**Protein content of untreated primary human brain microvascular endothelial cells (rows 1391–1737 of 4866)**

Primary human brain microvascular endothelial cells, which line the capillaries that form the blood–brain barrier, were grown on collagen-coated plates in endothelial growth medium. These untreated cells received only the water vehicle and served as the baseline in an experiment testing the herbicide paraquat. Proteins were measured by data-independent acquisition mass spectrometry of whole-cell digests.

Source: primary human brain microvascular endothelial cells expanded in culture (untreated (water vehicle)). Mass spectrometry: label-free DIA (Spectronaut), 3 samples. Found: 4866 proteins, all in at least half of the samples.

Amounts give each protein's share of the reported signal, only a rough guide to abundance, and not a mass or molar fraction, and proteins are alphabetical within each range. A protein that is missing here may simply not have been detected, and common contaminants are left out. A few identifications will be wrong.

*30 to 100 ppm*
AAK1 (AP2-associated protein kinase 1)
AASDHPPT (L-aminoadipate-semialdehyde dehydrogenase-phosphopantetheinyl transferase)
ABCF1 (ATP-binding cassette sub-family F member 1)
ABCF2 (ATP-binding cassette sub-family F member 2)
ACAA2 (3-ketoacyl-CoA thiolase, mitochondrial)
ACBD3 (Golgi resident protein GCP60)
ACOX1 (Peroxisomal acyl-coenzyme A oxidase 1)
ACTL6A (Actin-like protein 6A)
ADRM1 (Proteasomal ubiquitin receptor ADRM1)
AFG3L2 (Mitochondrial inner membrane m-AAA protease component AFG3L2)
AGRN (Agrin)
AHCYL2 (Adenosylhomocysteinase 3)
ALCAM (CD166 antigen)
ALDH16A1 (Aldehyde dehydrogenase family 16 member A1)
ALDH6A1 (Methylmalonate-semialdehyde/malonate-semialdehyde dehydrogenase [acylating], mitochondrial)
AP2S1 (AP-2 complex subunit sigma)
AP3M1 (AP-3 complex subunit mu-1)
AP3S1 (AP-3 complex subunit sigma-1)
ARFGAP2 (ADP-ribosylation factor GTPase-activating protein 2)
ARHGAP29 (Rho GTPase-activating protein 29)
ARL1 (ADP-ribosylation factor-like protein 1)
ARL2 (ADP-ribosylation factor-like protein 2)
ARL3 (ADP-ribosylation factor-like protein 3)
ARPC1A (Actin-related protein 2/3 complex subunit 1A)
ASL (Argininosuccinate lyase)
ATP6AP1 (V-type proton ATPase subunit S1)
ATXN10 (Ataxin-10)
BCL2L2 (Bcl-2-like protein 2)
BCLAF1 (Bcl-2-associated transcription factor 1)
BOK (Bcl-2-related ovarian killer protein)
BTF3 (Transcription factor BTF3)
CAP2 (Adenylyl cyclase-associated protein 2)
CARM1 (Histone-arginine methyltransferase CARM1)
CASP3 (Caspase-3)
CASP6 (Caspase-6)
CBFB (Core-binding factor subunit beta)
CCAR1 (Cell division cycle and apoptosis regulator protein 1)
CCDC124 (Coiled-coil domain-containing protein 124)
CCDC22 (Coiled-coil domain-containing protein 22)
CCDC47 (PAT complex subunit CCDC47)
CD109 (CD109 antigen)
CD2AP (CD2-associated protein)
CGGBP1 (CGG triplet repeat-binding protein 1)
CHCHD3 (MICOS complex subunit MIC19)
CHD4 (Chromodomain-helicase-DNA-binding protein 4)
CHMP4B (Charged multivesicular body protein 4b)
CHORDC1 (Cysteine and histidine-rich domain-containing protein 1)
CHP1 (Calcineurin B homologous protein 1)
CLIP2 (CAP-Gly domain-containing linker protein 2)
COASY (Bifunctional coenzyme A synthase)
COPS2 (COP9 signalosome complex subunit 2)
COPS5 (COP9 signalosome complex subunit 5)
COPS6 (COP9 signalosome complex subunit 6)
CORO7 (Coronin-7)
CPD (Carboxypeptidase D)
CPOX (Oxygen-dependent coproporphyrinogen-III oxidase, mitochondrial)
CPSF1 (Cleavage and polyadenylation specificity factor subunit 1)
CRKL (Crk-like protein)
CRMP1 (Dihydropyrimidinase-related protein 1)
CRYZ (Quinone oxidoreductase)
CSNK2A2 (Casein kinase II subunit alpha')
CSNK2B (Casein kinase II subunit beta)
CSTF1 (Cleavage stimulation factor subunit 1)
CSTF3 (Cleavage stimulation factor subunit 3)
CTBP1 (C-terminal-binding protein 1)
CTSA (Lysosomal protective protein)
CTSC (Dipeptidyl peptidase 1)
CUL3 (Cullin-3)
DAP3 (Small ribosomal subunit protein mS29)
DARS2 (Aspartate--tRNA ligase, mitochondrial)
DAZAP1 (DAZ-associated protein 1)
DCPS (m7GpppX diphosphatase)
DHCR24 (Delta(24)-sterol reductase)
DHRS4 (Dehydrogenase/reductase SDR family member 4)
DIS3 (Exosome complex exonuclease RRP44)
DNAJA2 (DnaJ homolog subfamily A member 2)
DNAJC8 (DnaJ homolog subfamily C member 8)
DNAJC9 (DnaJ homolog subfamily C member 9)
DOCK6 (Dedicator of cytokinesis protein 6)
DPM1 (Dolichol-phosphate mannosyltransferase subunit 1)
DRG2 (Developmentally-regulated GTP-binding protein 2)
DSP (Desmoplakin)
DST (Dystonin)
DUSP23 (Dual specificity protein phosphatase 23)
DYNC1LI2 (Cytoplasmic dynein 1 light intermediate chain 2)
DYNLRB1 (Dynein light chain roadblock-type 1)
ECH1 (Delta(3,5)-Delta(2,4)-dienoyl-CoA isomerase, mitochondrial)
EEF1E1 (Eukaryotic translation elongation factor 1 epsilon-1)
EFL1 (Elongation factor-like GTPase 1)
EIF2AK2 (Interferon-induced, double-stranded RNA-activated protein kinase)
EIF2B4 (Translation initiation factor eIF2B subunit delta)
EIF3M (Eukaryotic translation initiation factor 3 subunit M)
EPHB4 (Ephrin type-B receptor 4)
EPS15L1 (Epidermal growth factor receptor substrate 15-like 1)
ERAP2 (Endoplasmic reticulum aminopeptidase 2)
ERGIC1 (Endoplasmic reticulum-Golgi intermediate compartment protein 1)
ETHE1 (Persulfide dioxygenase ETHE1, mitochondrial)
EXOC5 (Exocyst complex component 5)
EXOC7 (Exocyst complex component 7)
FADS2 (Acyl-CoA 6-desaturase)
FAF2 (FAS-associated factor 2)
FAM98B (Protein FAM98B)
FAU (Ubiquitin-like FUBI-ribosomal protein eS30 fusion protein)
FDFT1 (Squalene synthase)
FIS1 (Mitochondrial fission 1 protein)
FKBP8 (Peptidyl-prolyl cis-trans isomerase FKBP8)
FMR1 (Fragile X messenger ribonucleoprotein 1)
FNTA (Protein farnesyltransferase/geranylgeranyltransferase type-1 subunit alpha)
GALE (UDP-glucose 4-epimerase)
GAPVD1 (GTPase-activating protein and VPS9 domain-containing protein 1)
GBP1 (Guanylate-binding protein 1)
GCLM (Glutamate--cysteine ligase regulatory subunit)
GFPT2 (Glutamine--fructose-6-phosphate aminotransferase [isomerizing] 2)
GIT1 (ARF GTPase-activating protein GIT1)
GLRX (Glutaredoxin-1)
GOLGA3 (Golgin subfamily A member 3)
GOLGA4 (Golgin subfamily A member 4)
GPX4 (Phospholipid hydroperoxide glutathione peroxidase GPX4)
GPX8 (Probable glutathione peroxidase 8)
GRIPAP1 (GRIP1-associated protein 1)
GRN (Progranulin)
GRWD1 (Glutamate-rich WD repeat-containing protein 1)
GSPT1 (Eukaryotic peptide chain release factor GTP-binding subunit ERF3A)
GTPBP4 (GTP-binding protein 4)
GYG1 (Glycogenin-1)
H6PD (GDH/6PGL endoplasmic bifunctional protein)
HADH (Hydroxyacyl-coenzyme A dehydrogenase, mitochondrial)
HDGFL2 (Hepatoma-derived growth factor-related protein 2)
HEBP1 (Heme-binding protein 1)
HECTD1 (E3 ubiquitin-protein ligase HECTD1)
HEXA (Beta-hexosaminidase subunit alpha)
HGS (Hepatocyte growth factor-regulated tyrosine kinase substrate)
HIP1R (Huntingtin-interacting protein 1-related protein)
HM13 (Signal peptide peptidase)
HMGCS1 (Hydroxymethylglutaryl-CoA synthase, cytoplasmic)
HNRNPLL (Heterogeneous nuclear ribonucleoprotein L-like)
HSPBP1 (Hsp70-binding protein 1)
IK (Protein Red)
IMPA1 (Inositol monophosphatase 1)
INF2 (Inverted formin-2)
IRGQ (Immunity-related GTPase family Q protein)
ITGA3 (Integrin alpha-3)
ITGB3 (Integrin beta-3)
ITGB5 (Integrin beta-5)
KIF1BP
KIF2A (Kinesin-like protein KIF2A)
KLC4 (Kinesin light chain 4)
KRT19 (Keratin, type I cytoskeletal 19)
LAMTOR1 (Ragulator complex protein LAMTOR1)
LPCAT2 (Lysophosphatidylcholine acyltransferase 2)
LPP (Lipoma-preferred partner)
LRBA (Lipopolysaccharide-responsive and beige-like anchor protein)
LRPAP1 (Alpha-2-macroglobulin receptor-associated protein)
LRRC8A (Volume-regulated anion channel subunit LRRC8A)
LSM2 (U6 snRNA-associated Sm-like protein LSm2)
LUC7L (Putative RNA-binding protein Luc7-like 1)
LXN (Latexin)
MAGOH/MAGOHB (Protein mago nashi homolog)
MAGT1 (Dolichyl-diphosphooligosaccharide--protein glycosyltransferase subunit MAGT1)
MAP1A (Microtubule-associated protein 1A)
MARK2 (Serine/threonine-protein kinase MARK2)
MAVS (Mitochondrial antiviral-signaling protein)
MCMBP (Mini-chromosome maintenance complex-binding protein)
MMS19 (MMS19 nucleotide excision repair protein homolog)
MOV10 (Helicase MOV-10)
MRPL17 (Large ribosomal subunit protein bL17m)
MRPL22 (Large ribosomal subunit protein uL22m)
MRPL38 (Large ribosomal subunit protein mL38)
MRPL45 (Large ribosomal subunit protein mL45)
MRPS23 (Small ribosomal subunit protein mS23)
MRPS27 (Small ribosomal subunit protein mS27)
MRPS34 (Small ribosomal subunit protein mS34)
MRTO4 (mRNA turnover protein 4 homolog)
MYADM (Myeloid-associated differentiation marker)
MYBBP1A (Myb-binding protein 1A)
MYO1E (Unconventional myosin-Ie)
NAA50 (N-alpha-acetyltransferase 50)
NAXE (NAD(P)H-hydrate epimerase)
NCAPD2 (Condensin complex subunit 1)
NDUFA10 (NADH dehydrogenase [ubiquinone] 1 alpha subcomplex subunit 10, mitochondrial)
NDUFA13 (NADH dehydrogenase [ubiquinone] 1 alpha subcomplex subunit 13)
NDUFA5 (NADH dehydrogenase [ubiquinone] 1 alpha subcomplex subunit 5)
NDUFA8 (NADH dehydrogenase [ubiquinone] 1 alpha subcomplex subunit 8)
NDUFV2 (NADH dehydrogenase [ubiquinone] flavoprotein 2, mitochondrial)
NECTIN2 (Nectin-2)
NIPSNAP2 (Protein NipSnap homolog 2)
NIT2 (Omega-amidase NIT2)
NMT1 (Glycylpeptide N-tetradecanoyltransferase 1)
NOC2L (Nucleolar complex protein 2 homolog)
NPC1 (NPC intracellular cholesterol transporter 1)
NPTN (Neuroplastin)
NRP2 (Neuropilin-2)
NUB1 (NEDD8 ultimate buster 1)
NUCB2 (Nucleobindin-2)
NUP133 (Nuclear pore complex protein Nup133)
NUP153 (Nuclear pore complex protein Nup153)
NUP160 (Nuclear pore complex protein Nup160)
NUP88 (Nuclear pore complex protein Nup88)
NXN (Nucleoredoxin)
OCIAD1 (OCIA domain-containing protein 1)
OXSR1 (Serine/threonine-protein kinase OSR1)
P4HA1 (Prolyl 4-hydroxylase subunit alpha-1)
P4HA2 (Prolyl 4-hydroxylase subunit alpha-2)
PAIP1 (Polyadenylate-binding protein-interacting protein 1)
PAK1 (Serine/threonine-protein kinase PAK 1)
PAPSS1 (Bifunctional 3'-phosphoadenosine 5'-phosphosulfate synthase 1)
PARVA (Alpha-parvin)
PCBD1 (Pterin-4-alpha-carbinolamine dehydratase)
PCNP (PEST proteolytic signal-containing nuclear protein)
PCYOX1 (Prenylcysteine oxidase 1)
PDCD10 (Programmed cell death protein 10)
PDCD11 (Protein RRP5 homolog)
PDCD4 (Programmed cell death protein 4)
PFDN1 (Prefoldin subunit 1)
PGM3 (Phosphoacetylglucosamine mutase)
PGP (Glycerol-3-phosphate phosphatase)
PIR (Pirin)
PKN1 (Serine/threonine-protein kinase N1)
PLBD2 (Putative phospholipase B-like 2)
PLCG1 (1-phosphatidylinositol 4,5-bisphosphate phosphodiesterase gamma-1)
PMM2 (Phosphomannomutase 2)
PNN (Pinin)
POLDIP2 (Polymerase delta-interacting protein 2)
PPIL1 (Peptidyl-prolyl cis-trans isomerase-like 1)
PPP1CB (Serine/threonine-protein phosphatase PP1-beta catalytic subunit)
PPP1R18 (Phostensin)
PPP3CA (Protein phosphatase 3 catalytic subunit alpha)
PPP3CB (Serine/threonine-protein phosphatase 2B catalytic subunit beta isoform)
PPP6C (Serine/threonine-protein phosphatase 6 catalytic subunit)
PRKAR2B (cAMP-dependent protein kinase type II-beta regulatory subunit)
PRPF31 (U4/U6 small nuclear ribonucleoprotein Prp31)
PRPSAP2 (Phosphoribosyl pyrophosphate synthase-associated protein 2)
PSMB8 (Proteasome subunit beta type-8)
PTCD3 (Small ribosomal subunit protein mS39)
PTK2 (Focal adhesion kinase 1)
PTMA (Prothymosin alpha)
PTPN23 (Tyrosine-protein phosphatase non-receptor type 23)
PTTG1IP (Pituitary tumor-transforming gene 1 protein-interacting protein)
PWP1 (Periodic tryptophan protein 1 homolog)
PYCR1 (Pyrroline-5-carboxylate reductase 1, mitochondrial)
PYCR2 (Pyrroline-5-carboxylate reductase 2)
RAB10 (Ras-related protein Rab-10)
RAB13 (Ras-related protein Rab-13)
RAB21 (Ras-related protein Rab-21)
RAB2A (Ras-related protein Rab-2A)
RAB32 (Ras-related protein Rab-32)
RABGGTA (Geranylgeranyl transferase type-2 subunit alpha)
RABL3 (Rab-like protein 3)
RAD23A (UV excision repair protein RAD23 homolog A)
RANBP3 (Ran-binding protein 3)
RAP2B (Ras-related protein Rap-2b)
RBM15 (RNA-binding protein 15)
RBM8A (RNA-binding protein 8A)
REEP5 (Receptor expression-enhancing protein 5)
RELA (Transcription factor p65)
RHEB (GTP-binding protein Rheb)
RIPOR1 (Rho family-interacting cell polarization regulator 1)
RNF213 (E3 ubiquitin-protein ligase RNF213)
RPA1 (Replication protein A 70 kDa DNA-binding subunit)
RPL22L1 (Ribosomal protein eL22-like)
RPL29 (Large ribosomal subunit protein eL29)
RPL36A (Large ribosomal subunit protein eL42)
RPS27 (Small ribosomal subunit protein eS27)
RRAS (Ras-related protein R-Ras)
RRAS2 (Ras-related protein R-Ras2)
RRP12 (RRP12-like protein)
SAE1 (SUMO-activating enzyme subunit 1)
SAFB2 (Scaffold attachment factor B2)
SAP18 (Histone deacetylase complex subunit SAP18)
SCRIB
SEC16A (Protein transport protein Sec16A)
SEC63 (Translocation protein SEC63 homolog)
SF3B6 (Splicing factor 3B subunit 6)
SLC25A1 (Tricarboxylate transport protein, mitochondrial)
SLFN5 (Schlafen family member 5)
SLK (STE20-like serine/threonine-protein kinase)
SMAD3 (Mothers against decapentaplegic homolog 3)
SMARCC2 (SWI/SNF complex subunit SMARCC2)
SMC3 (Structural maintenance of chromosomes protein 3)
SMC4 (Structural maintenance of chromosomes protein 4)
SMCHD1 (Structural maintenance of chromosomes flexible hinge domain-containing protein 1)
SMS (Spermine synthase)
SNX12 (Sorting nexin-12)
SNX9 (Sorting nexin-9)
SORD (Sorbitol dehydrogenase)
SPAG9 (C-Jun-amino-terminal kinase-interacting protein 4)
SPCS3 (Signal peptidase complex subunit 3)
SPTLC2 (Serine palmitoyltransferase 2)
SRPRA (Signal recognition particle receptor subunit alpha)
SRSF11 (Serine/arginine-rich splicing factor 11)
SUCLG1 (Succinate--CoA ligase [ADP/GDP-forming] subunit alpha, mitochondrial)
SUCLG2 (Succinate--CoA ligase [GDP-forming] subunit beta, mitochondrial)
SUMF2 (Inactive C-alpha-formylglycine-generating enzyme 2)
SUMO1 (Small ubiquitin-related modifier 1)
SUPT6H (Transcription elongation factor SPT6)
SVIL (Supervillin)
SYNE1 (Nesprin-1)
SYNE2 (Nesprin-2)
TBCD (Tubulin-specific chaperone D)
TCEA1 (Transcription elongation factor A protein 1)
TCIRG1 (V-type proton ATPase 116 kDa subunit a 3)
TCOF1 (Treacle protein)
TECR (Very-long-chain enoyl-CoA reductase)
TFAM (Transcription factor A, mitochondrial)
TICAM2 (TIR domain-containing adapter molecule 2)
TIGAR (Fructose-2,6-bisphosphatase TIGAR)
TIMM44 (Mitochondrial import inner membrane translocase subunit TIM44)
TIPRL (TIP41-like protein)
TMCO1 (Calcium load-activated calcium channel)
TMEM132A (Transmembrane protein 132A)
TMX3 (Protein disulfide-isomerase TMX3)
TOP2A (DNA topoisomerase 2-alpha)
TOP2B (DNA topoisomerase 2-beta)
TP53BP1 (TP53-binding protein 1)
TPT1 (Translationally-controlled tumor protein)
TRA2A (Transformer-2 protein homolog alpha)
TRIP11 (Thyroid receptor-interacting protein 11)
TRIP13 (Pachytene checkpoint protein 2 homolog)
TSTA3
TTC1 (Tetratricopeptide repeat protein 1)
TUBB2A (Tubulin beta-2A chain)
TXLNA (Alpha-taxilin)
TYMS (Thymidylate synthase)
U2SURP (U2 snRNP-associated SURP motif-containing protein)
UBA3 (NEDD8-activating enzyme E1 catalytic subunit)
UBE2D2 (Ubiquitin-conjugating enzyme E2 D2)
UBE2Z (Ubiquitin-conjugating enzyme E2 Z)
UBXN1 (UBX domain-containing protein 1)
UQCRB (Cytochrome b-c1 complex subunit 7)
UQCRH (Cytochrome b-c1 complex subunit 6, mitochondrial)
UQCRQ (Cytochrome b-c1 complex subunit 8)
USP10 (Ubiquitin carboxyl-terminal hydrolase 10)
USP15 (Ubiquitin carboxyl-terminal hydrolase 15)
USP39 (Ubiquitin carboxyl-terminal hydrolase 39)
VAPB (Vesicle-associated membrane protein-associated protein B/C)
VPS13C (Intermembrane lipid transfer protein VPS13C)
VTA1 (Vacuolar protein sorting-associated protein VTA1 homolog)
WASF2 (Actin-binding protein WASF2)
WDFY1 (WD repeat and FYVE domain-containing protein 1)
WDR18 (WD repeat-containing protein 18)
WDR36 (WD repeat-containing protein 36)
XPO5 (Exportin-5)
XPO7 (Exportin-7)
ZC3H15 (Zinc finger CCCH domain-containing protein 15)
ZNF207 (BUB3-interacting and GLEBS motif-containing protein ZNF207)
ZNF428 (Zinc finger protein 428)
ZRANB2 (Zinc finger Ran-binding domain-containing protein 2)